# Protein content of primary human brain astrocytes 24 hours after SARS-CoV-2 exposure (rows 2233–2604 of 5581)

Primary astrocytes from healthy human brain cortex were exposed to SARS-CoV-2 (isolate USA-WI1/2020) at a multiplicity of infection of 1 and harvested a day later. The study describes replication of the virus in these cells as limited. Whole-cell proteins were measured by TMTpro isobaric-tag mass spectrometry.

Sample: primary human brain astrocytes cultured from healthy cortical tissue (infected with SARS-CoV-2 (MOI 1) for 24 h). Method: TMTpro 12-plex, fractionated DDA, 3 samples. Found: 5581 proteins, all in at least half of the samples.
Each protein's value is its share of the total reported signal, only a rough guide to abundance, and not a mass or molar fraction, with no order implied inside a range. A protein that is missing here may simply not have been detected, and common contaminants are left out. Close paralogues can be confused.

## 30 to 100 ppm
{"gene": "AARS2", "protein_name": "Alanine--tRNA ligase, mitochondrial"}
{"gene": "ABAT", "protein_name": "4-aminobutyrate aminotransferase, mitochondrial"}
{"gene": "ABCC4", "protein_name": "ATP-binding cassette sub-family C member 4"}
{"gene": "ABCD1", "protein_name": "ATP-binding cassette sub-family D member 1"}
{"gene": "ACADL", "protein_name": "Long-chain specific acyl-CoA dehydrogenase, mitochondrial"}
{"gene": "ACADS", "protein_name": "Short-chain specific acyl-CoA dehydrogenase, mitochondrial"}
{"gene": "ACBD5", "protein_name": "Acyl-CoA-binding domain-containing protein 5"}
{"gene": "ACSF3", "protein_name": "Malonate--CoA ligase ACSF3, mitochondrial"}
{"gene": "ACTBL2", "protein_name": "Beta-actin-like protein 2"}
{"gene": "ADA", "protein_name": "Adenosine deaminase"}
{"gene": "ADNP", "protein_name": "Activity-dependent neuroprotector homeobox protein"}
{"gene": "AEBP1", "protein_name": "Adipocyte enhancer-binding protein 1"}
{"gene": "AFDN", "protein_name": "Afadin"}
{"gene": "AGA", "protein_name": "N(4)-(beta-N-acetylglucosaminyl)-L-asparaginase"}
{"gene": "AGFG1", "protein_name": "Arf-GAP domain and FG repeat-containing protein 1"}
{"gene": "AHCYL1", "protein_name": "S-adenosylhomocysteine hydrolase-like protein 1"}
{"gene": "AHSA1", "protein_name": "Activator of 90 kDa heat shock protein ATPase homolog 1"}
{"gene": "AIP", "protein_name": "AH receptor-interacting protein"}
{"gene": "AKAP13", "protein_name": "A-kinase anchor protein 13"}
{"gene": "AKAP8", "protein_name": "A-kinase anchor protein 8"}
{"gene": "AKAP9", "protein_name": "A-kinase anchor protein 9"}
{"gene": "ALG9", "protein_name": "Alpha-1,2-mannosyltransferase ALG9"}
{"gene": "AMPD2", "protein_name": "AMP deaminase 2"}
{"gene": "ANKFY1", "protein_name": "Rabankyrin-5"}
{"gene": "ANKLE2", "protein_name": "Ankyrin repeat and LEM domain-containing protein 2"}
{"gene": "AQR", "protein_name": "RNA helicase aquarius"}
{"gene": "ARFGAP3", "protein_name": "ADP-ribosylation factor GTPase-activating protein 3"}
{"gene": "ARL8A", "protein_name": "ADP-ribosylation factor-like protein 8A"}
{"gene": "ARMC10", "protein_name": "Armadillo repeat-containing protein 10"}
{"gene": "ARMCX2", "protein_name": "Armadillo repeat-containing X-linked protein 2"}
{"gene": "ARMCX3", "protein_name": "Armadillo repeat-containing X-linked protein 3"}
{"gene": "ATL1", "protein_name": "Atlastin-1"}
{"gene": "ATP6V1F", "protein_name": "V-type proton ATPase subunit F"}
{"gene": "ATRX", "protein_name": "Transcriptional regulator ATRX"}
{"gene": "ATXN10", "protein_name": "Ataxin-10"}
{"gene": "AUH", "protein_name": "Methylglutaconyl-CoA hydratase, mitochondrial"}
{"gene": "AUP1", "protein_name": "Lipid droplet-regulating VLDL assembly factor AUP1"}
{"gene": "BAIAP2", "protein_name": "BAR/IMD domain-containing adapter protein 2"}
{"gene": "BCAM", "protein_name": "Basal cell adhesion molecule"}
{"gene": "BCL10", "protein_name": "B-cell lymphoma/leukemia 10"}
{"gene": "BDH1", "protein_name": "D-beta-hydroxybutyrate dehydrogenase, mitochondrial"}
{"gene": "BLVRB", "protein_name": "Flavin reductase (NADPH)"}
{"gene": "BPGM", "protein_name": "Bisphosphoglycerate mutase"}
{"gene": "BPHL", "protein_name": "Serine hydrolase BPHL"}
{"gene": "CAP2", "protein_name": "Adenylyl cyclase-associated protein 2"}
{"gene": "CARHSP1", "protein_name": "Calcium-regulated heat-stable protein 1"}
{"gene": "CCDC134", "protein_name": "Coiled-coil domain-containing protein 134"}
{"gene": "CCDC50", "protein_name": "Coiled-coil domain-containing protein 50"}
{"gene": "CCDC51", "protein_name": "Mitochondrial potassium channel"}
{"gene": "CD109", "protein_name": "CD109 antigen"}
{"gene": "CD46", "protein_name": "Membrane cofactor protein"}
{"gene": "CD55", "protein_name": "Complement decay-accelerating factor"}
{"gene": "CD81", "protein_name": "CD81 antigen"}
{"gene": "CDC16", "protein_name": "Cell division cycle protein 16 homolog"}
{"gene": "CDCP1", "protein_name": "CUB domain-containing protein 1"}
{"gene": "CDS2", "protein_name": "Phosphatidate cytidylyltransferase 2"}
{"gene": "CDV3", "protein_name": "Protein CDV3 homolog"}
{"gene": "CFL2", "protein_name": "Cofilin-2"}
{"gene": "CHMP6", "protein_name": "Charged multivesicular body protein 6"}
{"gene": "CHPF2", "protein_name": "Chondroitin sulfate glucuronyltransferase"}
{"gene": "CHST14", "protein_name": "Carbohydrate sulfotransferase 14"}
{"gene": "CIAPIN1", "protein_name": "Anamorsin"}
{"gene": "CLASP1", "protein_name": "CLIP-associating protein 1"}
{"gene": "CLCN3", "protein_name": "H(+)/Cl(-) exchange transporter 3"}
{"gene": "CNTNAP1", "protein_name": "Contactin-associated protein 1"}
{"gene": "COPE", "protein_name": "Coatomer subunit epsilon"}
{"gene": "COPG2", "protein_name": "Coatomer subunit gamma-2"}
{"gene": "COPS3", "protein_name": "COP9 signalosome complex subunit 3"}
{"gene": "CPNE1", "protein_name": "Copine-1"}
{"gene": "CPSF3", "protein_name": "Cleavage and polyadenylation specificity factor subunit 3"}
{"gene": "CRIP1", "protein_name": "Cysteine-rich protein 1"}
{"gene": "CRKL", "protein_name": "Crk-like protein"}
{"gene": "CSTF1", "protein_name": "Cleavage stimulation factor subunit 1"}
{"gene": "CSTF2", "protein_name": "Cleavage stimulation factor subunit 2"}
{"gene": "CTBS", "protein_name": "Di-N-acetylchitobiase"}
{"gene": "CUL1", "protein_name": "Cullin-1"}
{"gene": "CUL3", "protein_name": "Cullin-3"}
{"gene": "CYFIP1", "protein_name": "Cytoplasmic FMR1-interacting protein 1"}
{"gene": "CYP20A1", "protein_name": "Cytochrome P450 20A1"}
{"gene": "DAB2", "protein_name": "Disabled homolog 2"}
{"gene": "DAD1", "protein_name": "Dolichyl-diphosphooligosaccharide--protein glycosyltransferase subunit DAD1"}
{"gene": "DCTN3", "protein_name": "Dynactin subunit 3"}
{"gene": "DCUN1D1", "protein_name": "DCN1-like protein 1"}
{"gene": "DHCR24", "protein_name": "Delta(24)-sterol reductase"}
{"gene": "DHTKD1", "protein_name": "2-oxoadipate dehydrogenase complex component E1"}
{"gene": "DHX36", "protein_name": "ATP-dependent DNA/RNA helicase DHX36"}
{"gene": "DPYSL4", "protein_name": "Dihydropyrimidinase-related protein 4"}
{"gene": "DTX3L", "protein_name": "E3 ubiquitin-protein ligase DTX3L"}
{"gene": "ECHDC1", "protein_name": "Ethylmalonyl-CoA decarboxylase"}
{"gene": "EDC4", "protein_name": "Enhancer of mRNA-decapping protein 4"}
{"gene": "EEF1A2", "protein_name": "Elongation factor 1-alpha 2"}
{"gene": "EGFR", "protein_name": "Epidermal growth factor receptor"}
{"gene": "EHHADH", "protein_name": "Peroxisomal bifunctional enzyme"}
{"gene": "EIF2A", "protein_name": "Eukaryotic translation initiation factor 2A"}
{"gene": "ELAC2", "protein_name": "Zinc phosphodiesterase ELAC protein 2"}
{"gene": "EMC2", "protein_name": "ER membrane protein complex subunit 2"}
{"gene": "EMILIN1", "protein_name": "EMILIN-1"}
{"gene": "EML1", "protein_name": "Echinoderm microtubule-associated protein-like 1"}
{"gene": "EML4", "protein_name": "Echinoderm microtubule-associated protein-like 4"}
{"gene": "ENAM", "protein_name": "Enamelin"}
{"gene": "EPN1", "protein_name": "Epsin-1"}
{"gene": "EPS15", "protein_name": "Epidermal growth factor receptor substrate 15"}
{"gene": "EXOC1", "protein_name": "Exocyst complex component 1"}
{"gene": "EXOC3", "protein_name": "Exocyst complex component 3"}
{"gene": "EXT2", "protein_name": "Exostosin-2"}
{"gene": "F11R", "protein_name": "Junctional adhesion molecule A"}
{"gene": "F3", "protein_name": "Tissue factor"}
{"gene": "FABP5", "protein_name": "Fatty acid-binding protein 5"}
{"gene": "FAM234A", "protein_name": "Protein FAM234A"}
{"gene": "FDPS", "protein_name": "Farnesyl pyrophosphate synthase"}
{"gene": "FDX1", "protein_name": "Adrenodoxin, mitochondrial"}
{"gene": "FIP1L1", "protein_name": "Pre-mRNA 3'-end-processing factor FIP1"}
{"gene": "FLAD1", "protein_name": "FAD synthase"}
{"gene": "FRYL", "protein_name": "Protein furry homolog-like"}
{"gene": "FYN", "protein_name": "Tyrosine-protein kinase Fyn"}
{"gene": "GADD45GIP1", "protein_name": "Large ribosomal subunit protein mL64"}
{"gene": "GAPVD1", "protein_name": "GTPase-activating protein and VPS9 domain-containing protein 1"}
{"gene": "GCC2", "protein_name": "GRIP and coiled-coil domain-containing protein 2"}
{"gene": "GCDH", "protein_name": "Glutaryl-CoA dehydrogenase, mitochondrial"}
{"gene": "GHITM", "protein_name": "Growth hormone-inducible transmembrane protein"}
{"gene": "GIGYF2", "protein_name": "GRB10-interacting GYF protein 2"}
{"gene": "GLUL", "protein_name": "Glutamine synthetase"}
{"gene": "GOLM2", "protein_name": "Protein GOLM2"}
{"gene": "GRN", "protein_name": "Progranulin"}
{"gene": "GRWD1", "protein_name": "Glutamate-rich WD repeat-containing protein 1"}
{"gene": "GTF2F1", "protein_name": "General transcription factor IIF subunit 1"}
{"gene": "GULP1", "protein_name": "PTB domain-containing engulfment adapter protein 1"}
{"gene": "H2AC21", "protein_name": "Histone H2A type 2-B"}
{"gene": "H2BC26", "protein_name": "Histone H2B type 3-B"}
{"gene": "H3-3A", "protein_name": "Histone H3.3"}
{"gene": "HACD2", "protein_name": "Very-long-chain (3R)-3-hydroxyacyl-CoA dehydratase 2"}
{"gene": "HAGH", "protein_name": "Hydroxyacylglutathione hydrolase, mitochondrial"}
{"gene": "HEBP2", "protein_name": "Heme-binding protein 2"}
{"gene": "HECTD1", "protein_name": "E3 ubiquitin-protein ligase HECTD1"}
{"gene": "HIP1", "protein_name": "Huntingtin-interacting protein 1"}
{"gene": "HK2", "protein_name": "Hexokinase-2"}
{"gene": "HLA-DPA1", "protein_name": "HLA class II histocompatibility antigen, DP alpha 1 chain"}
{"gene": "HLA-DPB1", "protein_name": "HLA class II histocompatibility antigen, DP beta 1 chain"}
{"gene": "HMGB3", "protein_name": "High mobility group protein B3"}
{"gene": "HS2ST1", "protein_name": "Heparan sulfate 2-O-sulfotransferase 1"}
{"gene": "HSPA4L", "protein_name": "Heat shock 70 kDa protein 4L"}
{"gene": "HTATIP2", "protein_name": "Protein HTATIP2"}
{"gene": "IAH1", "protein_name": "Isoamyl acetate-hydrolyzing esterase 1 homolog"}
{"gene": "IGF1R", "protein_name": "Insulin-like growth factor 1 receptor"}
{"gene": "INTS3", "protein_name": "Integrator complex subunit 3"}
{"gene": "IPO9", "protein_name": "Importin-9"}
{"gene": "IRGQ", "protein_name": "Immunity-related GTPase family Q protein"}
{"gene": "IWS1", "protein_name": "Protein IWS1 homolog"}
{"gene": "KIDINS220", "protein_name": "Kinase D-interacting substrate of 220 kDa"}
{"gene": "KIF2A", "protein_name": "Kinesin-like protein KIF2A"}
{"gene": "KIRREL1", "protein_name": "Kin of IRRE-like protein 1"}
{"gene": "LAMTOR3", "protein_name": "Ragulator complex protein LAMTOR3"}
{"gene": "LARP4B", "protein_name": "La-related protein 4B"}
{"gene": "LARS2", "protein_name": "Leucine--tRNA ligase, mitochondrial"}
{"gene": "LCLAT1", "protein_name": "Lysocardiolipin acyltransferase 1"}
{"gene": "LIG3", "protein_name": "DNA ligase 3"}
{"gene": "LOXL4", "protein_name": "Lysyl oxidase homolog 4"}
{"gene": "LRRC8A", "protein_name": "Volume-regulated anion channel subunit LRRC8A"}
{"gene": "LSM12", "protein_name": "Protein LSM12"}
{"gene": "LSM2", "protein_name": "U6 snRNA-associated Sm-like protein LSm2"}
{"gene": "LSM7", "protein_name": "U6 snRNA-associated Sm-like protein LSm7"}
{"gene": "LSM8", "protein_name": "U6 snRNA-associated Sm-like protein LSm8"}
{"gene": "LTBP2", "protein_name": "Latent-transforming growth factor beta-binding protein 2"}
{"gene": "LYAR", "protein_name": "Cell growth-regulating nucleolar protein"}
{"gene": "LYZ", "protein_name": "Lysozyme C"}
{"gene": "MAP2K2", "protein_name": "Dual specificity mitogen-activated protein kinase kinase 2"}
{"gene": "MAP4K4", "protein_name": "Mitogen-activated protein kinase kinase kinase kinase 4"}
{"gene": "MAPK3", "protein_name": "Mitogen-activated protein kinase 3"}
{"gene": "MAVS", "protein_name": "Mitochondrial antiviral-signaling protein"}
{"gene": "MCCC1", "protein_name": "Methylcrotonoyl-CoA carboxylase subunit alpha, mitochondrial"}
{"gene": "ME1", "protein_name": "NADP-dependent malic enzyme"}
{"gene": "ME3", "protein_name": "NADP-dependent malic enzyme, mitochondrial"}
{"gene": "MECR", "protein_name": "Enoyl-[acyl-carrier-protein] reductase, mitochondrial"}
{"gene": "MGAT2", "protein_name": "Alpha-1,6-mannosyl-glycoprotein 2-beta-N-acetylglucosaminyltransferase"}
{"gene": "MIA2", "protein_name": "Melanoma inhibitory activity protein 2"}
{"gene": "MICALL1", "protein_name": "MICAL-like protein 1"}
{"gene": "MMP2", "protein_name": "72 kDa type IV collagenase"}
{"gene": "MOV10", "protein_name": "Helicase MOV-10"}
{"gene": "MPDZ", "protein_name": "Multiple PDZ domain protein"}
{"gene": "MPHOSPH10", "protein_name": "U3 small nucleolar ribonucleoprotein protein MPP10"}
{"gene": "MRPL30", "protein_name": "Large ribosomal subunit protein uL30m"}
{"gene": "MRPS16", "protein_name": "Small ribosomal subunit protein bS16m"}
{"gene": "MRPS26", "protein_name": "Small ribosomal subunit protein mS26"}
{"gene": "MRPS30", "protein_name": "Large ribosomal subunit protein mL65"}
{"gene": "MRPS31", "protein_name": "Small ribosomal subunit protein mS31"}
{"gene": "MRPS33", "protein_name": "Small ribosomal subunit protein mS33"}
{"gene": "MRPS35", "protein_name": "Small ribosomal subunit protein mS35"}
{"gene": "MRPS6", "protein_name": "Small ribosomal subunit protein bS6m"}
{"gene": "MRTO4", "protein_name": "mRNA turnover protein 4 homolog"}
{"gene": "MSI2", "protein_name": "RNA-binding protein Musashi homolog 2"}
{"gene": "MT-CO1", "protein_name": "Cytochrome c oxidase subunit 1"}
{"gene": "MTA1", "protein_name": "Metastasis-associated protein MTA1"}
{"gene": "MX2", "protein_name": "Interferon-induced GTP-binding protein Mx2"}
{"gene": "MXRA5", "protein_name": "Matrix-remodeling-associated protein 5"}
{"gene": "MYO18A", "protein_name": "Unconventional myosin-XVIIIa"}
{"gene": "NARS2", "protein_name": "Asparaginyl-tRNA synthetase"}
{"gene": "NCOA5", "protein_name": "Nuclear receptor coactivator 5"}
{"gene": "NDUFA11", "protein_name": "NADH dehydrogenase [ubiquinone] 1 alpha subcomplex subunit 11"}
{"gene": "NDUFAB1", "protein_name": "Acyl carrier protein, mitochondrial"}
{"gene": "NDUFAF1", "protein_name": "Complex I intermediate-associated protein 30, mitochondrial"}
{"gene": "NDUFB7", "protein_name": "NADH dehydrogenase [ubiquinone] 1 beta subcomplex subunit 7"}
{"gene": "NECAP2", "protein_name": "Adaptin ear-binding coat-associated protein 2"}
{"gene": "NEDD8", "protein_name": "Ubiquitin-like protein NEDD8"}
{"gene": "NELFCD", "protein_name": "Negative elongation factor C/D"}
{"gene": "NEU1", "protein_name": "Sialidase-1"}
{"gene": "NFS1", "protein_name": "Cysteine desulfurase"}
{"gene": "NHP2", "protein_name": "H/ACA ribonucleoprotein complex subunit 2"}
{"gene": "NMT1", "protein_name": "Glycylpeptide N-tetradecanoyltransferase 1"}
{"gene": "NOC2L", "protein_name": "Nucleolar complex protein 2 homolog"}
{"gene": "NRAS", "protein_name": "GTPase NRas"}
{"gene": "NRBP1", "protein_name": "Nuclear receptor-binding protein"}
{"gene": "NRM", "protein_name": "Nurim"}
{"gene": "NUDCD1", "protein_name": "NudC domain-containing protein 1"}
{"gene": "NUDT19", "protein_name": "Acyl-coenzyme A diphosphatase NUDT19"}
{"gene": "NUDT9", "protein_name": "ADP-ribose pyrophosphatase, mitochondrial"}
{"gene": "NUP50", "protein_name": "Nuclear pore complex protein Nup50"}
{"gene": "NUP85", "protein_name": "Nuclear pore complex protein Nup85"}
{"gene": "NUP88", "protein_name": "Nuclear pore complex protein Nup88"}
{"gene": "NXF1", "protein_name": "Nuclear RNA export factor 1"}
{"gene": "NXN", "protein_name": "Nucleoredoxin"}
{"gene": "OPA3", "protein_name": "Optic atrophy 3 protein"}
{"gene": "OSTF1", "protein_name": "Osteoclast-stimulating factor 1"}
{"gene": "PADI2", "protein_name": "Protein-arginine deiminase type-2"}
{"gene": "PAF1", "protein_name": "RNA polymerase II-associated factor 1 homolog"}
{"gene": "PAFAH1B3", "protein_name": "Platelet-activating factor acetylhydrolase IB subunit alpha1"}
{"gene": "PAM", "protein_name": "Peptidyl-glycine alpha-amidating monooxygenase"}
{"gene": "PBRM1", "protein_name": "Protein polybromo-1"}
{"gene": "PCCB", "protein_name": "Propionyl-CoA carboxylase beta chain, mitochondrial"}
{"gene": "PDCD5", "protein_name": "Programmed cell death protein 5"}
{"gene": "PDK3", "protein_name": "[Pyruvate dehydrogenase (acetyl-transferring)] kinase isozyme 3, mitochondrial"}
{"gene": "PDLIM2", "protein_name": "PDZ and LIM domain protein 2"}
{"gene": "PEPD", "protein_name": "Xaa-Pro dipeptidase"}
{"gene": "PEX11B", "protein_name": "Peroxisomal membrane protein 11B"}
{"gene": "PFDN2", "protein_name": "Prefoldin subunit 2"}
{"gene": "PGM2", "protein_name": "Phosphopentomutase"}
{"gene": "PLIN2", "protein_name": "Perilipin-2"}
{"gene": "PLSCR1", "protein_name": "Phospholipid scramblase 1"}
{"gene": "PLSCR3", "protein_name": "Phospholipid scramblase 3"}
{"gene": "PLXNA3", "protein_name": "Plexin-A3"}
{"gene": "PLXND1", "protein_name": "Plexin-D1"}
{"gene": "PMM2", "protein_name": "Phosphomannomutase 2"}
{"gene": "POGZ", "protein_name": "Pogo transposable element with ZNF domain"}
{"gene": "POLR2C", "protein_name": "DNA-directed RNA polymerase II subunit RPB3"}
{"gene": "POLR2E", "protein_name": "DNA-directed RNA polymerases I, II, and III subunit RPABC1"}
{"gene": "PPHLN1", "protein_name": "Periphilin-1"}
{"gene": "PPID", "protein_name": "Peptidyl-prolyl cis-trans isomerase D"}
{"gene": "PPIG", "protein_name": "Peptidyl-prolyl cis-trans isomerase G"}
{"gene": "PPIH", "protein_name": "Peptidyl-prolyl cis-trans isomerase H"}
{"gene": "PPIL1", "protein_name": "Peptidyl-prolyl cis-trans isomerase-like 1"}
{"gene": "PPIL4", "protein_name": "Peptidyl-prolyl cis-trans isomerase-like 4"}
{"gene": "PPP1CB", "protein_name": "Serine/threonine-protein phosphatase PP1-beta catalytic subunit"}
{"gene": "PPP1R8", "protein_name": "Nuclear inhibitor of protein phosphatase 1"}
{"gene": "PPP1R9B", "protein_name": "Neurabin-2"}
{"gene": "PPP3CA", "protein_name": "Protein phosphatase 3 catalytic subunit alpha"}
{"gene": "PPP5C", "protein_name": "Serine/threonine-protein phosphatase 5"}
{"gene": "PRKAA1", "protein_name": "5'-AMP-activated protein kinase catalytic subunit alpha-1"}
{"gene": "PRORP", "protein_name": "Mitochondrial ribonuclease P catalytic subunit"}
{"gene": "PRPS1", "protein_name": "Ribose-phosphate pyrophosphokinase 1"}
{"gene": "PSMB9", "protein_name": "Proteasome subunit beta type-9"}
{"gene": "PTK2", "protein_name": "Focal adhesion kinase 1"}
{"gene": "PTPN23", "protein_name": "Tyrosine-protein phosphatase non-receptor type 23"}
{"gene": "PTRH2", "protein_name": "Peptidyl-tRNA hydrolase 2, mitochondrial"}
{"gene": "PTTG1IP", "protein_name": "Pituitary tumor-transforming gene 1 protein-interacting protein"}
{"gene": "PVR", "protein_name": "Poliovirus receptor"}
{"gene": "RAB11FIP5", "protein_name": "Rab11 family-interacting protein 5"}
{"gene": "RAB34", "protein_name": "Ras-related protein Rab-34"}
{"gene": "RAB3GAP1", "protein_name": "Rab3 GTPase-activating protein catalytic subunit"}
{"gene": "RAB8A", "protein_name": "Ras-related protein Rab-8A"}
{"gene": "RAP1GDS1", "protein_name": "Rap1 GTPase-GDP dissociation stimulator 1"}
{"gene": "RBM27", "protein_name": "RNA-binding protein 27"}
{"gene": "RBM28", "protein_name": "RNA-binding protein 28"}
{"gene": "RFC4", "protein_name": "Replication factor C subunit 4"}
{"gene": "RFLNA", "protein_name": "Refilin-A"}
{"gene": "RNF20", "protein_name": "E3 ubiquitin-protein ligase BRE1A"}
{"gene": "RNF213", "protein_name": "E3 ubiquitin-protein ligase RNF213"}
{"gene": "ROCK1", "protein_name": "Rho-associated protein kinase 1"}
{"gene": "RPF2", "protein_name": "Ribosome production factor 2 homolog"}
{"gene": "RPS6KA3", "protein_name": "Ribosomal protein S6 kinase alpha-3"}
{"gene": "RRM2B", "protein_name": "Ribonucleoside-diphosphate reductase subunit M2 B"}
{"gene": "RRP1", "protein_name": "Ribosomal RNA processing protein 1 homolog A"}
{"gene": "RRS1", "protein_name": "Ribosome biogenesis regulatory protein homolog"}
{"gene": "RTCA", "protein_name": "RNA 3'-terminal phosphate cyclase"}
{"gene": "RUFY1", "protein_name": "RUN and FYVE domain-containing protein 1"}
{"gene": "SCAF4", "protein_name": "SR-related and CTD-associated factor 4"}
{"gene": "SDHC", "protein_name": "Succinate dehydrogenase cytochrome b560 subunit, mitochondrial"}
{"gene": "SEC16A", "protein_name": "Protein transport protein Sec16A"}
{"gene": "SEMA3C", "protein_name": "Semaphorin-3C"}
{"gene": "SERPINB8", "protein_name": "Serpin B8"}
{"gene": "SF3B5", "protein_name": "Splicing factor 3B subunit 5"}
{"gene": "SF3B6", "protein_name": "Splicing factor 3B subunit 6"}
{"gene": "SH3GLB2", "protein_name": "Endophilin-B2"}
{"gene": "SIL1", "protein_name": "Nucleotide exchange factor SIL1"}
{"gene": "SIN3A", "protein_name": "Paired amphipathic helix protein Sin3a"}
{"gene": "SKIC3", "protein_name": "Superkiller complex protein 3"}
{"gene": "SLC27A4", "protein_name": "Long-chain fatty acid transport protein 4"}
{"gene": "SLC35B2", "protein_name": "Adenosine 3'-phospho 5'-phosphosulfate transporter 1"}
{"gene": "SLC35F6", "protein_name": "Solute carrier family 35 member F6"}
{"gene": "SLC39A10", "protein_name": "Zinc transporter ZIP10"}
{"gene": "SLC4A1AP", "protein_name": "Kanadaptin"}
{"gene": "SLIT3", "protein_name": "Slit homolog 3 protein"}
{"gene": "SMIM15", "protein_name": "Small integral membrane protein 15"}
{"gene": "SMNDC1", "protein_name": "Survival of motor neuron-related-splicing factor 30"}
{"gene": "SNCA", "protein_name": "Alpha-synuclein"}
{"gene": "SNRPC", "protein_name": "U1 small nuclear ribonucleoprotein C"}
{"gene": "SNRPF", "protein_name": "Small nuclear ribonucleoprotein F"}
{"gene": "SOAT1", "protein_name": "Sterol O-acyltransferase 1"}
{"gene": "SP100", "protein_name": "Nuclear autoantigen Sp-100"}
{"gene": "SPAG9", "protein_name": "C-Jun-amino-terminal kinase-interacting protein 4"}
{"gene": "SPATA20", "protein_name": "Spermatogenesis-associated protein 20"}
{"gene": "SPNS1", "protein_name": "Protein spinster homolog 1"}
{"gene": "SPTLC2", "protein_name": "Serine palmitoyltransferase 2"}
{"gene": "STAM", "protein_name": "Signal transducing adapter molecule 1"}
{"gene": "STAT2", "protein_name": "Signal transducer and activator of transcription 2"}
{"gene": "STAT3", "protein_name": "Signal transducer and activator of transcription 3"}
{"gene": "STRN", "protein_name": "Striatin"}
{"gene": "STUB1", "protein_name": "E3 ubiquitin-protein ligase CHIP"}
{"gene": "STX16", "protein_name": "Syntaxin-16"}
{"gene": "STX18", "protein_name": "Syntaxin-18"}
{"gene": "STX5", "protein_name": "Syntaxin-5"}
{"gene": "SUOX", "protein_name": "Sulfite oxidase, mitochondrial"}
{"gene": "SUPV3L1", "protein_name": "ATP-dependent RNA helicase SUPV3L1, mitochondrial"}
{"gene": "TARS2", "protein_name": "Threonine--tRNA ligase, mitochondrial"}
{"gene": "TBCD", "protein_name": "Tubulin-specific chaperone D"}
{"gene": "TEX10", "protein_name": "Testis-expressed protein 10"}
{"gene": "TIAL1", "protein_name": "Nucleolysin TIAR"}
{"gene": "TM9SF1", "protein_name": "Transmembrane 9 superfamily member 1"}
{"gene": "TMA7", "protein_name": "Translation machinery-associated protein 7"}
{"gene": "TMBIM6", "protein_name": "Bax inhibitor 1"}
{"gene": "TMEM106B", "protein_name": "Transmembrane protein 106B"}
{"gene": "TMEM11", "protein_name": "Transmembrane protein 11, mitochondrial"}
{"gene": "TMEM201", "protein_name": "Transmembrane protein 201"}
{"gene": "TMEM230", "protein_name": "Transmembrane protein 230"}
{"gene": "TMEM87A", "protein_name": "Transmembrane protein 87A"}
{"gene": "TNPO3", "protein_name": "Transportin-3"}
{"gene": "TRAM2", "protein_name": "Translocating chain-associated membrane protein 2"}
{"gene": "TRAPPC9", "protein_name": "Trafficking protein particle complex subunit 9"}
{"gene": "TRIM32", "protein_name": "E3 ubiquitin-protein ligase TRIM32"}
{"gene": "TRIP6", "protein_name": "Thyroid receptor-interacting protein 6"}
{"gene": "TSPAN9", "protein_name": "Tetraspanin-9"}
{"gene": "TTC1", "protein_name": "Tetratricopeptide repeat protein 1"}
{"gene": "TUBA1C", "protein_name": "Tubulin alpha-1C chain"}
{"gene": "TUBG1", "protein_name": "Tubulin gamma-1 chain"}
{"gene": "TWF2", "protein_name": "Twinfilin-2"}
{"gene": "UBA52", "protein_name": "Ubiquitin-ribosomal protein eL40 fusion protein"}
{"gene": "UBE2J1", "protein_name": "Ubiquitin-conjugating enzyme E2 J1"}
{"gene": "UBE4A", "protein_name": "Ubiquitin conjugation factor E4 A"}
{"gene": "UBR5", "protein_name": "E3 ubiquitin-protein ligase UBR5"}
{"gene": "UCHL3", "protein_name": "Ubiquitin carboxyl-terminal hydrolase isozyme L3"}
{"gene": "UNC45A", "protein_name": "Protein unc-45 homolog A"}
{"gene": "USP47", "protein_name": "Ubiquitin carboxyl-terminal hydrolase 47"}
{"gene": "UTP14A", "protein_name": "U3 small nucleolar RNA-associated protein 14 homolog A"}
{"gene": "UXS1", "protein_name": "UDP-glucuronic acid decarboxylase 1"}
{"gene": "VIRMA", "protein_name": "Protein virilizer homolog"}
{"gene": "VMA12", "protein_name": "Vacuolar ATPase assembly protein VMA12"}
{"gene": "VMP1", "protein_name": "Vacuole membrane protein 1"}
{"gene": "VPS13C", "protein_name": "Intermembrane lipid transfer protein VPS13C"}
{"gene": "VPS18", "protein_name": "Vacuolar protein sorting-associated protein 18 homolog"}
{"gene": "VPS25", "protein_name": "Vacuolar protein-sorting-associated protein 25"}
{"gene": "VTI1B", "protein_name": "Vesicle transport through interaction with t-SNAREs homolog 1B"}
{"gene": "WDFY1", "protein_name": "WD repeat and FYVE domain-containing protein 1"}
{"gene": "WDR3", "protein_name": "WD repeat-containing protein 3"}
{"gene": "WDR44", "protein_name": "WD repeat-containing protein 44"}
{"gene": "WLS", "protein_name": "Protein wntless homolog"}
{"gene": "WTAP", "protein_name": "Pre-mRNA-splicing regulator WTAP"}
{"gene": "XAB2", "protein_name": "Pre-mRNA-splicing factor SYF1"}
{"gene": "XPNPEP3", "protein_name": "Xaa-Pro aminopeptidase 3"}
{"gene": "XRCC1", "protein_name": "DNA repair protein XRCC1"}
{"gene": "XRN1", "protein_name": "5'-3' exoribonuclease 1"}
{"gene": "XXYLT1", "protein_name": "Xyloside xylosyltransferase 1"}
{"gene": "YTHDC1", "protein_name": "YTH domain-containing protein 1"}
{"gene": "ZFP36L1", "protein_name": "mRNA decay activator protein ZFP36L1"}
{"gene": "ZMYND8", "protein_name": "MYND-type zinc finger-containing chromatin reader ZMYND8"}